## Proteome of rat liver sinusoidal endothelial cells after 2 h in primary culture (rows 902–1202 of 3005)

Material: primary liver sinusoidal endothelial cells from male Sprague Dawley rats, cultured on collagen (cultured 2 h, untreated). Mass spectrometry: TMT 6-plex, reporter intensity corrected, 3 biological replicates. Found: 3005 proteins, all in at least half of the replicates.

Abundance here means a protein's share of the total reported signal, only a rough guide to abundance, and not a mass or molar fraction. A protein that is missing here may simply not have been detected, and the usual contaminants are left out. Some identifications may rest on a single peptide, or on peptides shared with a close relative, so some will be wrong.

Rank	Gene	Description	Amount (ppm)
902	Parp1	Poly [ADP-ribose] polymerase 1	250
903	P56571	ES1 protein homolog, mitochondrial	250
904	Sh3bgrl3	SH3 domain-binding glutamic acid-rich-like protein 3	250
905	Ethe1	ETHE1, persulfide dioxygenase	240
906	Rps14	Small ribosomal subunit protein uS11	240
907	Itga5	Integrin alpha 5 (Mapped)	240
908	Mttp	Microsomal triglyceride transfer protein large subunit	240
909	Rpl30	Large ribosomal subunit protein eL30	240
910	Cnn2	Calponin	240
911	Tars1	Threonine--tRNA ligase 1, cytoplasmic	240
912	Gpd1l	Glycerol-3-phosphate dehydrogenase	240
913	Vamp3	Vesicle-associated membrane protein 3	240
914	Rpl22	Large ribosomal subunit protein eL22	240
915	Snrpb/Snrpn	Small nuclear ribonucleoprotein-associated protein B	240
916	Adgrf5	Adhesion G protein-coupled receptor F5	240
917	Mesd	LRP chaperone MESD	240
918	Aldob	Fructose-bisphosphate aldolase B	240
919	Eif4a3	Eukaryotic initiation factor 4A-III	240
920	Esam	Endothelial cell-selective adhesion molecule	240
921	Gucy1b1	Guanylate cyclase soluble subunit beta-1	240
922	Hmgn2	Non-histone chromosomal protein HMG-17	240
923	Tpm1	Alpha-tropomyosin 3	240
924	Rpl38	Large ribosomal subunit protein eL38	240
925	Rsu1	Ras suppressor protein 1	240
926	Arpc5l	Actin-related protein 2/3 complex subunit 5-like protein	240
927	Eml1	Echinoderm microtubule-associated protein-like 1	240
928	Cd163	CD163 molecule	240
929	Cisd1	CDGSH iron-sulfur domain-containing protein 1	240
930	Srsf2	Serine/arginine-rich splicing factor 2	240
931	Cnpy4	Canopy 4 homolog (Zebrafish)	240
932	Khdrbs1/Khdrbs2	KH domain-containing, RNA-binding, signal transduction-associated protein 1	230
933	Baat	Bile acid-CoA:amino acid N-acyltransferase	230
934	Dnajb11	DnaJ homolog subfamily B member 11	230
935	Etf1	Eukaryotic peptide chain release factor subunit 1	230
936	Plekho2	Pleckstrin homology domain-containing O2	230
937	Rps26	Small ribosomal subunit protein eS26	230
938	Reep5	Receptor expression-enhancing protein 5	230
939	Mtarc2	Mitochondrial amidoxime reducing component 2	230
940	Pgm1	Phosphoglucomutase-1	230
941	Ctla2a	Cytotoxic T lymphocyte-associated protein 2 alpha	230
942	Psmb1	Proteasome subunit beta type-1	230
943	Pml	Promyelocytic leukemia	230
944	RGD1304704	RNA transcription, translation and transport factor protein	230
945	Vars1	Valine--tRNA ligase	230
946	Tmx3	Thioredoxin-related transmembrane protein 3	230
947	Psmb4	Proteasome subunit beta type-4	230
948	Sars1	Serine--tRNA ligase, cytoplasmic	230
949	Colgalt1	Collagen beta(1-O)galactosyltransferase 1	230
950	Pecr	Peroxisomal trans-2-enoyl-CoA reductase	230
951	Lgals1	Galectin-1	230
952	Idh3a	Isocitrate dehydrogenase [NAD] subunit alpha, mitochondrial	230
953	Dusp3	Dual-specificity phosphatase 3	230
954	S100a13	S100 calcium-binding protein A13	230
955	LOC681355	Similar to potassium channel tetramerisation domain-containing 12b	230
956	Otub1	Ubiquitin thioesterase OTUB1	220
957	Atp5f1e	ATP synthase F(1) complex subunit epsilon, mitochondrial	220
958	Hist1h1c	Histone cluster 1 H1 family member c	220
959	Flot2	Flotillin-2	220
960	Slc28a2	Sodium/nucleoside cotransporter 2	220
961	Rasip1	Ras interacting protein 1 (Predicted), isoform CRA_a	220
962	Anp32b	Acidic leucine-rich nuclear phosphoprotein 32 family member B	220
963	Hnrnpdl	Heterogeneous nuclear ribonucleoprotein D-like	220
964	Hoga1	4-hydroxy-2-oxoglutarate aldolase 1	220
965	Blmh	Bleomycin hydrolase	220
966	Rab5b	RAB5B, member RAS oncogene family	220
967	Aldh4a1	Delta-1-pyrroline-5-carboxylate dehydrogenase, mitochondrial	220
968	Smc1a	Structural maintenance of chromosomes protein 1A	220
969	Trim25	Tripartite motif-containing 25	220
970	Ppp1cb	Serine/threonine-protein phosphatase PP1-beta catalytic subunit	220
971	Mtch2	Mitochondrial carrier 2	220
972	Ppp2r2a/Ppp2r2d	Serine/threonine-protein phosphatase 2A 55 kDa regulatory subunit B alpha isoform	220
973	Numb	Protein numb homolog	220
974	LOC298795	Similar to 14-3-3 protein sigma	220
975	Mtx2	Metaxin 2	220
976	Myo18a	Unconventional myosin-XVIIIa	220
977	Pcna	Proliferating cell nuclear antigen	220
978	LOC100912481	EWS RNA-binding protein 1	220
979	Dnajc10	DnaJ homolog subfamily C member 10	220
980	Cnpy3	Canopy FGF-signaling regulator 3	210
981	Eci3	Enoyl-CoA delta isomerase 2, mitochondrial	210
982	Tpd52l2	Tumor protein D54	210
983	Washc2c	WASH complex subunit 2C	210
984	Grb2	Growth factor receptor-bound protein 2	210
985	Pafah1b1	Platelet-activating factor acetylhydrolase IB subunit alpha	210
986	Tpr	Nucleoprotein TPR	210
987	Rps28	Small ribosomal subunit protein eS28	210
988	Sipa1	Signal-induced proliferation-associated 1	210
989	Rpl27a	Large ribosomal subunit protein uL15	210
990	Acin1	Apoptotic chromatin condensation inducer 1	210
991	Cox7c	Cytochrome c oxidase subunit 7C, mitochondrial	210
992	Smc3	Structural maintenance of chromosomes protein 3	210
993	Cybb	Cytochrome b-245 beta chain	210
994	Nucb1	Nucleobindin-1	210
995	Man2a1	Alpha-mannosidase 2	210
996	Get3	ATPase Get3	210
997	Sacm1l	Phosphatidylinositol-3-phosphatase SAC1	210
998	Sec23a	Sec23 homolog A, coat complex II component	210
999	Ube2d3/Ube2d2	Ubiquitin-conjugating enzyme E2 D3	210
1000	C1qbp	Complement component 1 Q subcomponent-binding protein, mitochondrial	210
1001	Ptpn12	Tyrosine-protein phosphatase	210
1002	Pgls	6-phosphogluconolactonase	210
1003	Sec22b	Vesicle-trafficking protein SEC22b	210
1004	Cfl2	Cofilin 2	210
1005	Jup	Junction plakoglobin	210
1006	Btf3	Transcription factor BTF3	210
1007	Plaa	Phospholipase A-2-activating protein	200
1008	Parp14	Poly [ADP-ribose] polymerase	200
1009	Pgm3	Phosphoacetylglucosamine mutase	200
1010	Rpl36a	Large ribosomal subunit protein eL42	200
1011	Arhgap45	Histocompatibility (Minor) HA-1 (Predicted), isoform CRA_b	200
1012	Chchd3	MICOS complex subunit	200
1013	Eci1	Enoyl-CoA delta isomerase 1, mitochondrial	200
1014	Uqcrb	Cytochrome b-c1 complex subunit 7	200
1015	Sf1	Splicing factor 1	200
1016	Ilf3	Interleukin enhancer-binding factor 3	200
1017	Trappc3	Trafficking protein particle complex subunit 3	200
1018	Sugt1	Protein SGT1 homolog	200
1019	Eif3j	Eukaryotic translation initiation factor 3 subunit J	200
1020	Nap1l4	Nucleosome assembly protein 1-like 4	200
1021	Pdia5	Protein disulfide-isomerase A5	200
1022	M0R7E6	Uncharacterized protein	200
1023	Atp5if1	ATPase inhibitor, mitochondrial	200
1024	Hsph1	Heat shock protein 105 kDa	200
1025	Crkl	Crk-like protein	200
1026	Twf2	Protein tyrosine kinase 9-like (A6-related protein) (Predicted), isoform CRA_b	200
1027	Psma2	Proteasome subunit alpha type-2	200
1028	Apmap	Adipocyte plasma membrane-associated protein	200
1029	Bub3	BUB3 mitotic checkpoint protein	200
1030	Psmb10	Proteasome subunit beta type-10	200
1031	Rnaset2	Ribonuclease T2	200
1032	Eif4a2	Eukaryotic initiation factor 4A-II	200
1033	Nsfl1c	NSFL1 cofactor p47	200
1034	Icam2	Intercellular adhesion molecule 2	200
1035	Mogs	Mannosyl-oligosaccharide glucosidase	200
1036	Mpst	3-mercaptopyruvate sulfurtransferase	200
1037	Lgals3	Galectin-3	200
1038	Cmpk1	UMP-CMP kinase	200
1039	Ola1	Obg-like ATPase 1	200
1040	Pmm2	Phosphomannomutase	200
1041	Nme1	Nucleoside diphosphate kinase A	200
1042	Vapb	Vesicle-associated membrane protein-associated protein B	200
1043	Ube2m	Ubiquitin-conjugating enzyme E2M	200
1044	Septin3	Neuronal-specific septin-3	190
1045	Slc25a11	Mitochondrial 2-oxoglutarate/malate carrier protein	190
1046	Cd48	CD48 antigen	190
1047	Ccar2	Cell cycle and apoptosis regulator 2	190
1048	Plekhf2	Pleckstrin homology and FYVE domain-containing 2	190
1049	Utrn	Utrophin	190
1050	Psmd3	Proteasome (Prosome, macropain) 26S subunit, non-ATPase, 3	190
1051	Cp	Ceruloplasmin	190
1052	Hmgn5	High mobility group nucleosome-binding domain-containing protein 5	190
1053	Dnajc3	DnaJ homolog subfamily C member 3	190
1054	Eng	Endoglin	190
1055	Gaa	Lysosomal alpha-glucosidase	190
1056	Atp5me	ATP synthase F(0) complex subunit e, mitochondrial	190
1057	Rida	2-iminobutanoate/2-iminopropanoate deaminase	190
1058	Rbm39	RNA binding motif protein 39	190
1059	RT1-A1	RT1 class I, A2	190
1060	Rbm25l1	RNA-binding motif protein 25-like 1	190
1061	Hpgds	Hematopoietic prostaglandin D synthase	190
1062	Clec2d11	C-type lectin domain family 2 member D11	190
1063	Gng12	Guanine nucleotide-binding protein subunit gamma	190
1064	Hibadh	3-hydroxyisobutyrate dehydrogenase, mitochondrial	190
1065	Rtca	RNA terminal phosphate cyclase domain 1	190
1066	Rpl8	Large ribosomal subunit protein uL2	190
1067	Flot1	Flotillin-1	190
1068	Rpl18	Large ribosomal subunit protein eL18	190
1069	Ssr1	Translocon-associated protein subunit alpha	190
1070	Ppp3ca	Protein phosphatase 3 catalytic subunit alpha	190
1071	Rab21	Ras-related protein Rab-21	190
1072	Stx7	Syntaxin-7	190
1073	Ppp5c	Serine/threonine-protein phosphatase 5	190
1074	Ptgr2	Prostaglandin reductase 2	190
1075	Ipo9	Importin 9	190
1076	Mettl7a	Methyltransferase like 7A, isoform CRA_b	190
1077	Ca8	Carbonic anhydrase-related protein	190
1078	Glrx3	Glutaredoxin-3	190
1079	Rpl32	Large ribosomal subunit protein eL32	190
1080	Aif1	Allograft inflammatory factor 1	190
1081	Hnrnpul1	Heterogeneous nuclear ribonucleoprotein U-like 1	190
1082	Gimap4	GTPase IMAP family member 4	180
1083	Slc25a20	Mitochondrial carnitine/acylcarnitine carrier protein	180
1084	Mlec	Malectin	180
1085	Csnk2b	Casein kinase II subunit beta	180
1086	Sorbs1	Sorbin and SH3 domain-containing protein 1	180
1087	Vps26b	Similar to Vacuolar protein sorting 26 homolog (VPS26 protein homolog), isoform CRA_a	180
1088	Metap2	Methionine aminopeptidase 2	180
1089	Tsn	Translin	180
1090	Myef2	Myelin expression factor 2	180
1091	Homer3	Homer protein homolog 3	180
1092	Fam49b	Fam49b protein	180
1093	Eif4g2	Eukaryotic translation initiation factor 4, gamma 2	180
1094	Sf3a3	Splicing factor 3a, subunit 3	180
1095	Dnaja1	DnaJ homolog subfamily A member 1	180
1096	Sptbn2	Spectrin beta chain, non-erythrocytic 2	180
1097	Fkbp15	Peptidylprolyl isomerase	180
1098	Acap2	Arf-GAP with coiled-coil, ANK repeat and PH domain-containing protein 2	180
1099	Itpa	Inosine triphosphate pyrophosphatase	180
1100	Sfxn3	Sideroflexin-3	180
1101	Sgsh	N-sulfoglucosamine sulfohydrolase	180
1102	Qki	KH domain-containing RNA-binding protein QKI	180
1103	Uqcrfs1	Cytochrome b-c1 complex subunit Rieske, mitochondrial	180
1104	Naca	Naca protein	180
1105	Hmgcl	Hydroxymethylglutaryl-CoA lyase, mitochondrial	180
1106	Mob4	MOB-like protein phocein	180
1107	Kank3	Ankyrin repeat domain 47 (Predicted)	180
1108	Dync1li1	Cytoplasmic dynein 1 light intermediate chain 1	180
1109	Psmb3	Proteasome subunit beta type-3	180
1110	Cryl1	Lambda-crystallin homolog	180
1111	Gstm2	Glutathione S-transferase Mu 2	180
1112	Vps4b	Vacuolar protein sorting 4 homolog B	180
1113	Rpl21	Large ribosomal subunit protein eL21	180
1114	Myadm	Myeloid-associated differentiation marker	180
1115	Acadm	Medium-chain specific acyl-CoA dehydrogenase, mitochondrial	180
1116	Arf4	ADP-ribosylation factor 4	180
1117	Itgb6	Integrin beta-6	180
1118	Psmd8	Proteasome 26S subunit, non-ATPase 8	180
1119	Prmt1	Protein arginine N-methyltransferase 1	180
1120	Dync1li2	Cytoplasmic dynein 1 light intermediate chain 2	180
1121	RGD1309362	Interferon-gamma-inducible GTPase Ifgga1 protein	180
1122	Fkbp5	Peptidylprolyl isomerase	180
1123	Letm1	Mitochondrial proton/calcium exchanger protein	170
1124	Ehd1	EH domain-containing protein 1	170
1125	Plcb1	1-phosphatidylinositol 4,5-bisphosphate phosphodiesterase beta-1	170
1126	Myo1b	Unconventional myosin-Ib	170
1127	Atp6v1c1	V-type proton ATPase subunit C 1	170
1128	Pitpnb	Phosphatidylinositol transfer protein beta isoform	170
1129	Gng5	Guanine nucleotide-binding protein G(I)/G(S)/G(O) subunit gamma-5	170
1130	Qars1	Glutamine--tRNA ligase	170
1131	Chmp4b	Charged multivesicular body protein 4B	170
1132	Pepd	Xaa-Pro dipeptidase	170
1133	Psmd4	Antisecretory factor	170
1134	Eml2	Echinoderm microtubule-associated protein-like 2	170
1135	Nsdhl	Sterol-4-alpha-carboxylate 3-dehydrogenase, decarboxylating	170
1136	Prpf19	Pre-mRNA-processing factor 19	170
1137	P01835	Ig kappa chain C region, B allele	170
1138	F11r	Junctional adhesion molecule A	170
1139	Alyref	Aly/REF export factor	170
1140	U2af1l4	Splicing factor U2AF 26 kDa subunit	170
1141	Cyc1	Cytochrome c-1	170
1142	Plpp1	Phospholipid phosphatase 1	170
1143	Txndc17	Thioredoxin domain-containing 17	170
1144	Pygl	Glycogen phosphorylase, liver form	170
1145	Slc25a13	Electrogenic aspartate/glutamate antiporter SLC25A13, mitochondrial	170
1146	Rhoc	Ras homolog family member C	170
1147	Kpna4	Importin subunit alpha	170
1148	Strap	Serine-threonine kinase receptor-associated protein	170
1149	Arl15	ADP-ribosylation factor-like GTPase 15	170
1150	Lrat	Lecithin retinol acyltransferase	170
1151	Atp5mf	ATP synthase F(0) complex subunit f, mitochondrial	170
1152	Camk2d	Calcium/calmodulin-dependent protein kinase type II subunit delta	170
1153	Myh14	Myosin heavy chain 14	170
1154	Rpl35a	Large ribosomal subunit protein eL33	170
1155	Gfpt2	Glutamine--fructose-6-phosphate aminotransferase [isomerizing] 2	170
1156	Gars1	Glycine--tRNA ligase	160
1157	Abce1	ATP-binding cassette subfamily E member 1	160
1158	Sec13	Protein SEC13 homolog	160
1159	Hm13	Histocompatibility 13 (Predicted), isoform CRA_d	160
1160	Gsn	Gelsolin	160
1161	Eif2ak2	Interferon-induced, double-stranded RNA-activated protein kinase	160
1162	Gpr182	G-protein coupled receptor 182	160
1163	Gpd2	Glycerol-3-phosphate dehydrogenase, mitochondrial	160
1164	Stmn1	Stathmin	160
1165	Aldh1a3	Retinaldehyde dehydrogenase 3	160
1166	Selenof	Selenoprotein F	160
1167	Klc1	Kinesin light chain 1	160
1168	Triobp	TRIO and F-actin binding protein	160
1169	Nedd4	E3 ubiquitin-protein ligase NEDD4	160
1170	Sumo2	Small ubiquitin-related modifier 2	160
1171	Ndufb10	NADH:ubiquinone oxidoreductase subunit B10	160
1172	Acp1	Low molecular weight phosphotyrosine protein phosphatase	160
1173	Tecr	Very-long-chain enoyl-CoA reductase	160
1174	Inpp1	Inositol polyphosphate-1-phosphatase	160
1175	Exoc7	Exocyst complex component 7	160
1176	Apex1	DNA repair nuclease/redox regulator APEX1	160
1177	Cenpv	Centromere protein V	160
1178	Tcea1	Transcription elongation factor A protein 1	160
1179	Pycard	PYD and CARD domain-containing	160
1180	Oat	Ornithine aminotransferase, mitochondrial	160
1181	Cdv3	Protein CDV3 homolog	160
1182	Agfg2	ArfGAP with FG repeats 2	160
1183	Sdf2l1	Stromal cell-derived factor 2-like 1	160
1184	Hnrnpll	Heterogeneous nuclear ribonucleoprotein L-like	160
1185	Prep	Prolyl endopeptidase	160
1186	Rps20	Small ribosomal subunit protein uS10	160
1187	Nomo1	Nodal modulator 1	150
1188	Aimp1	Aminoacyl tRNA synthetase complex-interacting multifunctional protein 1	150
1189	Ccdc47	PAT complex subunit CCDC47	150
1190	Rps23	Small ribosomal subunit protein uS12	150
1191	Ndufa9	NADH dehydrogenase [ubiquinone] 1 alpha subcomplex subunit 9, mitochondrial	150
1192	Galk1	Galactokinase 1	150
1193	Scamp1	Secretory carrier-associated membrane protein 1	150
1194	Ipo7	Importin 7	150
1195	Clec4g	C-type lectin domain family 4, member G	150
1196	S100a10	Protein S100-A10	150
1197	Tap1	Antigen peptide transporter 1	150
1198	Scamp5	Secretory carrier-associated membrane protein 5	150
1199	Slc44a2	Choline transporter-like protein 2	150
1200	Dbt	Dihydrolipoamide acetyltransferase component of pyruvate dehydrogenase complex	150
1201	Ece1	Endothelin-converting enzyme 1	150
1202	Api5	Api5 protein	150